LOC100818483 (6,7-dimethyl-8-ribityllumazine synthase) in Glycine max

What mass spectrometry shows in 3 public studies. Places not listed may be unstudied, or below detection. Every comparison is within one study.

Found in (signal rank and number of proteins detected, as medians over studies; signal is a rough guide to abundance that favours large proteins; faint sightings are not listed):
  leaf; #950 of 1900 (1 study)
  root; #2300 of 5500 (1 study)
  radicle; #1800 of 3100 (1 study)